Gsp-1D – Grain softness protein in Triticum aestivum [A0A0A7AA82]

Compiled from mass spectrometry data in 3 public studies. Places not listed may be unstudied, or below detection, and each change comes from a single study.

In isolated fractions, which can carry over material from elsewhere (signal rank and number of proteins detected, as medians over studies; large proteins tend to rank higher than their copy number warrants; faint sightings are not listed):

  grain, chloroform-methanol extract; rank 8 of 85 (1 study)
  grain flour, albumin/globulin extract; rank 22 of 530 (1 study)
  grain flour, salt-soluble albumin and globulin extract; rank 13 of 180 (1 study)